## Rattus norvegicus Nup58 – Nucleoporin p58/p45 [P70581]

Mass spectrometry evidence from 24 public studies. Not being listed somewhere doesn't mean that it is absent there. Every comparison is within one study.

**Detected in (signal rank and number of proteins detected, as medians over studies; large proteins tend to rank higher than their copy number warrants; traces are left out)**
  INS-1 832/13 cells: #1500 of 3200 (1 study)
  heart primordium: #2400 of 7200 (1 study)
  INS-1 cells: #2100 of 4600 (1 study)
  ovary: #1600 of 2300 (1 study)
  bone marrow mesenchymal stromal cells: #2900 of 7300 (1 study)
  spleen: #1800 of 2600 (1 study)
  submandibular gland: #2400 of 4700 (1 study)
  primitive heart tube: #3000 of 7100 (1 study)
  cultured neuronal cells: #2900 of 6300 (1 study)
  cardiomyocytes: #2500 of 4700 (2 studies, 2000 to 3100)
  INS-1E cells: #3900 of 10000 (1 study)
  glomerulus: #3100 of 6200 (1 study)
  cerebellum molecular layer: #2900 of 5100 (1 study)
  spermatocytes: #2600 of 4300 (1 study)
  liver: #2900 of 5200 (2 studies, 1500 to 4400)
  NR8383 cells: #3200 of 6000 (1 study)
  atrial cardiomyocytes: #2800 of 4400 (1 study)
  spermatids: #2800 of 4200 (1 study)
  neurointermediate lobe of pituitary: #3800 of 7400 (2 studies, 3300 to 4400)
  heart: #3800 of 6700 (1 study)
  kidney tubules: #3700 of 5900 (1 study)
  hippocampus: #4500 of 8000 (3 studies, 2800 to 4800)

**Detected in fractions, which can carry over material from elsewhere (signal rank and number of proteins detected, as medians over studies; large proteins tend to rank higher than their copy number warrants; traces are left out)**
  INS-1E cells, nucleus: #1400 of 9300 (1 study)

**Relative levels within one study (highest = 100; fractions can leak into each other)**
  fractions of INS-1E cells: nucleus 100, whole 19, cytoplasm 13, membranes 2

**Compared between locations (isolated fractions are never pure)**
  cytoplasm vs total lysate [Rattus norvegicus INS-1E cells]: 1.9-fold lower (n=3)
  membrane fraction vs total lysate [Rattus norvegicus INS-1E cells]: 14-fold lower (n=3)
  nucleus vs total lysate [Rattus norvegicus INS-1E cells]: 5.2-fold higher (n=3)